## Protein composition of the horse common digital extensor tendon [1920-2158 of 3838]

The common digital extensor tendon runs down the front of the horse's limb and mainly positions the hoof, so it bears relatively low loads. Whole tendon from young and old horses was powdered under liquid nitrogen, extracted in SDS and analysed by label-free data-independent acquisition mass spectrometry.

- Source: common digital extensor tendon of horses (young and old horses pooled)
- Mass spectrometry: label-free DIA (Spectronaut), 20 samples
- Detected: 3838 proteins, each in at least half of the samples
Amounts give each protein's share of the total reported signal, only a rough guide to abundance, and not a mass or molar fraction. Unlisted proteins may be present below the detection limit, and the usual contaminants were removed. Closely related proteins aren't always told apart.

1920. TCEA1 Transcription elongation factor; 22 ppm
1921. PPM1G Protein phosphatase 1G; 22 ppm
1922. CLEC14A C-type lectin domain containing 14A; 22 ppm
1923. GUSB Beta-glucuronidase; 22 ppm
1924. SNTB1 Syntrophin beta 1; 22 ppm
1925. SNED1 Sushi, nidogen and EGF like domains 1; 22 ppm
1926. SH3GLB1 Endophilin-B1; 22 ppm
1927. SCFD1 Sec1 family domain containing 1; 22 ppm
1928. RNPS1 RNA-binding protein with serine-rich domain 1; 22 ppm
1929. MBNL1 Muscleblind like splicing regulator 1; 22 ppm
1930. RTCA RNA 3'-terminal phosphate cyclase; 22 ppm
1931. ADGRE5 Adhesion G protein-coupled receptor E5; 22 ppm
1932. HTATIP2 Oxidoreductase HTATIP2; 22 ppm
1933. IPO7 Importin 7; 22 ppm
1934. MINPP1 Multiple inositol polyphosphate phosphatase 1; 22 ppm
1935. STK38 Serine/threonine kinase 38; 22 ppm
1936. EIF2B5 eIF-2B GDP-GTP exchange factor subunit epsilon; 22 ppm
1937. DCTD dCMP deaminase; 22 ppm
1938. PCNA Proliferating cell nuclear antigen; 22 ppm
1939. SCO1 Synthesis of cytochrome C oxidase 1; 22 ppm
1940. COQ5 2-methoxy-6-polyprenyl-1,4-benzoquinol methylase, mitochondrial; 22 ppm
1941. PFDN4 Prefoldin subunit 4; 22 ppm
1942. PTGIS Prostacyclin synthase; 22 ppm
1943. RELA RELA proto-onco, NF-kB subunit; 22 ppm
1944. PFDN6 Prefoldin subunit 6; 22 ppm
1945. SNRPD1 Small nuclear ribonucleoprotein Sm D1; 22 ppm
1946. PRRC1 Proline rich coiled-coil 1; 22 ppm
1947. EML4 EMAP like 4; 22 ppm
1948. RPL9 Large ribosomal subunit protein uL6; 22 ppm
1949. ILVBL 2-hydroxyacyl-CoA lyase 2; 22 ppm
1950. ARHGAP17 Rho GTPase activating protein 17; 22 ppm
1951. LOC100060997 NIPSNAP domain-containing protein; 22 ppm
1952. BCKDHB 3-methyl-2-oxobutanoate dehydrogenase (2-methylpropanoyl-transferring); 22 ppm
1953. FAM162A Protein FAM162A; 22 ppm
1954. SPP2 Secreted phosphoprotein 24; 22 ppm
1955. DNAJB11 DnaJ homolog subfamily B member 11; 22 ppm
1956. BPGM Phosphoglycerate mutase; 22 ppm
1957. ALDH4A1 Multifunctional fusion protein; 22 ppm
1958. MAGT1 Magnesium transporter protein 1; 22 ppm
1959. GSPT1 Eukaryotic peptide chain release factor GTP-binding subunit; 22 ppm
1960. ASPA Aspartoacylase; 22 ppm
1961. CREG1 Cellular repressor of E1A stimulateds 1; 22 ppm
1962. TMEM33 Transmembrane protein 33; 22 ppm
1963. EFHD1 EF-hand domain family member D1; 22 ppm
1964. KDSR 3-dehydrosphinganine reductase; 22 ppm
1965. RPL10 Large ribosomal subunit protein uL16; 22 ppm
1966. FXN Frataxin, mitochondrial; 22 ppm
1967. CBX5 Chromobox 5; 22 ppm
1968. KPNA3 Importin subunit alpha; 22 ppm
1969. STX12 Syntaxin 12; 22 ppm
1970. ACP2 Lysosomal acid phosphatase; 22 ppm
1971. ROCK1 Rho-associated protein kinase; 22 ppm
1972. TSPAN9 Tetraspanin 9; 22 ppm
1973. SEPTIN5 Septin-5; 22 ppm
1974. CASP14 Caspase 14; 21 ppm
1975. NCALD Neurocalcin-delta; 21 ppm
1976. ACIN1 Apoptotic chromatin condensation inducer 1; 21 ppm
1977. TOP2B DNA topoisomerase 2; 21 ppm
1978. PPA1 Inorganic pyrophosphatase; 21 ppm
1979. ERC1 ELKS/RAB6-interacting/CAST family member 1; 21 ppm
1980. LOC111770931 Acid ceramidase; 21 ppm
1981. BZW2 eIF5-mimic protein 1; 21 ppm
1982. FXR2 FMR1 autosomal homolog 2; 21 ppm
1983. SEC23IP SEC23 interacting protein; 21 ppm
1984. TM9SF2 Transmembrane 9 superfamily member; 21 ppm
1985. PLEKHF1 Pleckstrin homology and FYVE domain containing 1; 21 ppm
1986. PGGT1B Geranylgeranyl transferase type-1 subunit beta; 21 ppm
1987. STAB1 Stabilin 1; 21 ppm
1988. MESD LRP chaperone MESD; 21 ppm
1989. CDA Cytidine deaminase; 21 ppm
1990. AIMP2 Aminoacyl tRNA synthase complex-interacting multifunctional protein 2; 21 ppm
1991. NXN Nucleoredoxin; 21 ppm
1992. TMOD1 Tropomodulin 1; 21 ppm
1993. SHMT2 Serine hydroxymethyltransferase; 21 ppm
1994. EIF5 Eukaryotic translation initiation factor 5; 21 ppm
1995. SH3GL2 SH3 domain containing GRB2 like 2, endophilin A1; 21 ppm
1996. HNRNPUL1 Heteroous nuclear ribonucleoprotein U like 1; 21 ppm
1997. EIF5B Eukaryotic translation initiation factor 5B; 21 ppm
1998. ELOB Elongin B; 21 ppm
1999. RER1 Protein RER1; 21 ppm
2000. SFXN1 Sidoreflexin; 21 ppm
2001. CD68 CD68 molecule; 21 ppm
2002. FARP1 FERM, ARHGEF and pleckstrin domain-containing protein 1; 21 ppm
2003. IDH3B Isocitrate dehydrogenase; 21 ppm
2004. LSM2 U6 snRNA-associated Sm-like protein LSm2; 21 ppm
2005. MTARC2 Mitochondrial amidoxime reducing component 2; 21 ppm
2006. ARHGAP10 Rho GTPase activating protein 10; 21 ppm
2007. KLC1 Kinesin light chain; 21 ppm
2008. CCDC93 Coiled-coil domain-containing protein 93; 21 ppm
2009. AK4 Adenylate kinase 4, mitochondrial; 21 ppm
2010. RRS1 Ribosome biogenesis regulatory protein; 21 ppm
2011. LARS1 leucine--tRNA ligase; 21 ppm
2012. RRAD RRAD, Ras related glycolysis inhibitor and calcium channel regulator; 21 ppm
2013. NRM Nurim; 21 ppm
2014. JPT2 Jupiter microtubule associated homolog 2; 21 ppm
2015. ITGA9 Integrin subunit alpha 9; 21 ppm
2016. PTPRA Receptor-type tyrosine-protein phosphatase alpha; 21 ppm
2017. EIF3H Eukaryotic translation initiation factor 3 subunit H; 21 ppm
2018. TMEM65 Transmembrane protein 65; 21 ppm
2019. GBE1 1,4-alpha-glucan-branching enzyme; 21 ppm
2020. MAP3K20 Mitogen-activated protein kinase kinase kinase 20; 21 ppm
2021. QNG1 Queuosine 5'-phosphate N-glycosylase/hydrolase; 21 ppm
2022. RAB13 Ras-related protein Rab-13; 21 ppm
2023. RPL28 Large ribosomal subunit protein eL28; 21 ppm
2024. MMUT Methylmalonyl-CoA mutase, mitochondrial; 21 ppm
2025. PSMB4 Proteasome subunit beta; 21 ppm
2026. RBM4B RNA binding motif protein 4B; 21 ppm
2027. PMPCB Mitochondrial-processing peptidase subunit beta; 21 ppm
2028. ACAD9 Acyl-CoA dehydrogenase family member 9; 21 ppm
2029. GET4 Guided entry of tail-anchored proteins factor 4; 21 ppm
2030. IGFBP5 Insulin-like growth factor-binding protein 5; 20 ppm
2031. RPRD1B Regulation of nuclear pre-mRNA domain-containing protein; 20 ppm
2032. RWDD4 RWD domain containing 4; 20 ppm
2033. WIPF1 WAS/WASL interacting protein family member 1; 20 ppm
2034. CDS2 Phosphatidate cytidylyltransferase; 20 ppm
2035. GOPC Golgi associated PDZ and coiled-coil motif containing; 20 ppm
2036. DHRS11 Dehydrogenase/reductase 11; 20 ppm
2037. KRT8 Keratin, type II cytoskeletal 8; 20 ppm
2038. LACTB Lactamase beta; 20 ppm
2039. GMDS GDP-mannose 4,6-dehydratase; 20 ppm
2040. STIM1 Stromal interaction molecule 1; 20 ppm
2041. NDUFA11 NADH dehydrogenase [ubiquinone] 1 alpha subcomplex subunit 11; 20 ppm
2042. LOC100061787 Carbonyl reductase (NADPH); 20 ppm
2043. CTNNB1 Catenin beta-1; 20 ppm
2044. CARM1 Histone-arginine methyltransferase CARM1; 20 ppm
2045. A0A3Q2HCA2 Interleukin 17D; 20 ppm
2046. DCK Deoxycytidine kinase; 20 ppm
2047. CREB1 cAMP responsive element binding protein 1; 20 ppm
2048. LOC106783161 Sushi domain-containing protein; 20 ppm
2049. GAMT Guanidinoacetate N-methyltransferase; 20 ppm
2050. PEA15 Astrocytic phosphoprotein PEA-15; 20 ppm
2051. AP3B1 AP-3 complex subunit beta; 20 ppm
2052. RAB27B small monomeric GTPase; 20 ppm
2053. STRN3 Striatin 3; 20 ppm
2054. CRYM Ketimine reductase mu-crystallin; 20 ppm
2055. SNX17 Sorting nexin-17; 20 ppm
2056. WDR13 WD repeat domain 13; 20 ppm
2057. UAP1 UDP-N-acetylglucosamine pyrophosphorylase 1; 20 ppm
2058. SNCA Alpha-synuclein; 20 ppm
2059. HDAC1 Histone deacetylase 1; 20 ppm
2060. MXRA5 Matrix remodeling associated 5; 20 ppm
2061. SDHC Succinate dehydrogenase cytochrome b560 subunit, mitochondrial; 20 ppm
2062. CDK5RAP3 CDK5 regulatory subunit associated protein 3; 20 ppm
2063. Eqca-DQA1 MHC class II antigen; 20 ppm
2064. PLCB3 1-phosphatidylinositol 4,5-bisphosphate phosphodiesterase; 20 ppm
2065. UBA5 Ubiquitin-like modifier-activating enzyme 5; 20 ppm
2066. EGFR Receptor protein-tyrosine kinase; 20 ppm
2067. COL5A3 Collagen type V alpha 3 chain; 20 ppm
2068. RPL13A Large ribosomal subunit protein uL13; 20 ppm
2069. LSM7 LSM7 homolog, U6 small nuclear RNA and mRNA degradation associated; 20 ppm
2070. NECAP2 NECAP endocytosis associated 2; 20 ppm
2071. PHLDB1 Pleckstrin homology like domain family B member 1; 20 ppm
2072. LOC100053318 Adhesion G protein-coupled receptor E2; 20 ppm
2073. SGCE Epsilon-sarcoglycan; 20 ppm
2074. SERPINA10 Serpin family A member 10; 20 ppm
2075. COPS6 COP9 signalosome complex subunit 6; 20 ppm
2076. RANGAP1 Ran GTPase activating protein 1; 20 ppm
2077. HSDL2 Hydroxysteroid dehydrogenase-like protein 2; 20 ppm
2078. LOC100051878 Cytochrome b-c1 complex subunit 6; 20 ppm
2079. ATP6V1G1 V-type proton ATPase subunit G; 20 ppm
2080. WDR5 WD repeat domain 5; 20 ppm
2081. TES Testin; 20 ppm
2082. AIDA Axin interactor, dorsalization associated; 20 ppm
2083. IPO5 Importin 5; 20 ppm
2084. PLBD2 Phospholipase B-like; 20 ppm
2085. ADAMTSL5 ADAMTS like 5; 20 ppm
2086. LZTFL1 Leucine zipper transcription factor-like protein 1; 20 ppm
2087. STOML2 Stomatin like 2; 20 ppm
2088. COQ7 Coenzyme Q7, hydroxylase; 20 ppm
2089. SPRYD7 SPRY domain-containing protein 7; 20 ppm
2090. ETF1 Eukaryotic peptide chain release factor subunit 1; 20 ppm
2091. VAMP2 Vesicle-associated membrane protein 2; 20 ppm
2092. PDXDC1 Pyridoxal dependent decarboxylase domain containing 1; 20 ppm
2093. TBC1D17 TBC1 domain family member 17; 19 ppm
2094. DMAC2L Distal membrane arm assembly component 2 like; 19 ppm
2095. CTSK Cathepsin K; 19 ppm
2096. VPS36 Vacuolar protein-sorting-associated protein 36; 19 ppm
2097. SLC3A2 Solute carrier family 3 member 2; 19 ppm
2098. MAP1A Microtubule associated protein 1A; 19 ppm
2099. ACADS short-chain acyl-CoA dehydrogenase; 19 ppm
2100. MVB12A Multivesicular body subunit 12A; 19 ppm
2101. MAP2K2 Dual specificity mitogen-activated protein kinase kinase 2; 19 ppm
2102. PTRHD1 peptidyl-tRNA hydrolase; 19 ppm
2103. DCTN6 Dynactin subunit 6; 19 ppm
2104. TMCO1 Calcium load-activated calcium channel; 19 ppm
2105. GLRX Glutaredoxin-1; 19 ppm
2106. RPL32 60S ribosomal protein L32; 19 ppm
2107. CSE1L Exportin-2; 19 ppm
2108. FIP1L1 Pre-mRNA 3'-end-processing factor FIP1; 19 ppm
2109. FARSA Phenylalanine--tRNA ligase alpha subunit; 19 ppm
2110. COL16A1 Collagen type XVI alpha 1 chain; 19 ppm
2111. ATP5F1E ATP synthase F1 subunit epsilon; 19 ppm
2112. SH3GLB2 Endophilin-B2; 19 ppm
2113. STK38L Serine/threonine kinase 38 like; 19 ppm
2114. SBSPON Somatomedin B and thrombospondin type 1 domain containing; 19 ppm
2115. SEMA3C Semaphorin-3C; 19 ppm
2116. MYO1E Myosin IE; 19 ppm
2117. ARFGAP3 ADP-ribosylation factor GTPase-activating protein 3; 19 ppm
2118. ACTR3B Actin related protein 3B; 19 ppm
2119. ATP6V0A1 V-type proton ATPase subunit a; 19 ppm
2120. VARS1 Valine--tRNA ligase; 19 ppm
2121. DDAH1 dimethylargininase; 19 ppm
2122. HOOK3 Hook microtubule tethering protein 3; 19 ppm
2123. USP7 Ubiquitin carboxyl-terminal hydrolase 7; 19 ppm
2124. NHLRC3 NHL repeat containing 3; 19 ppm
2125. GGCX Vitamin K-dependent gamma-carboxylase; 19 ppm
2126. COPG2 Coatomer subunit gamma; 19 ppm
2127. EIF4A2 ATP-dependent RNA helicase; 19 ppm
2128. TSNAX Translin-associated protein X; 19 ppm
2129. PTMS Parathymosin; 19 ppm
2130. ANK2 Ankyrin 2; 19 ppm
2131. NDUFA6 NADH dehydrogenase [ubiquinone] 1 alpha subcomplex subunit 6; 19 ppm
2132. IMPDH2 Inosine-5'-monophosphate dehydrogenase; 19 ppm
2133. ERP44 Endoplasmic reticulum protein 44; 19 ppm
2134. CELF2 CUGBP Elav-like family member 2; 19 ppm
2135. FAM3C Protein FAM3C; 19 ppm
2136. FDPS Farnesyl pyrophosphate synthase; 19 ppm
2137. LOC100070509 NADP-dependent oxidoreductase domain-containing protein; 19 ppm
2138. EML1 EMAP like 1; 19 ppm
2139. RGN Regucalcin; 19 ppm
2140. PI16 Peptidase inhibitor 16; 19 ppm
2141. EPN2 Epsin 2; 19 ppm
2142. PABPN1 Poly(A) binding protein nuclear 1; 19 ppm
2143. LOC100052533 PrdX deacylase domain-containing protein 1; 19 ppm
2144. NDUFB5 NADH dehydrogenase [ubiquinone] 1 beta subcomplex subunit 5, mitochondrial; 19 ppm
2145. LOC111772842 Enoyl reductase (ER) domain-containing protein; 19 ppm
2146. EPB41 Protein 4.1; 19 ppm
2147. AP1G1 AP-1 complex subunit gamma; 19 ppm
2148. SNRPC U1 small nuclear ribonucleoprotein C; 19 ppm
2149. TBC1D9B TBC1 domain family member 9B; 19 ppm
2150. SIRT5 NAD-dependent protein deacylase sirtuin-5, mitochondrial; 19 ppm
2151. UFM1 Ubiquitin-fold modifier 1; 19 ppm
2152. RTRAF RNA transcription, translation and transport factor protein; 19 ppm
2153. CLIP2 CAP-Gly domain containing linker protein 2; 19 ppm
2154. NMT1 Glycylpeptide N-tetradecanoyltransferase; 19 ppm
2155. RPA2 Replication protein A2; 19 ppm
2156. C8A Complement C8 alpha chain; 19 ppm
2157. SIRPA Ig-like domain-containing protein; 19 ppm
2158. DNAJA2 DnaJ heat shock protein family (Hsp40) member A2; 19 ppm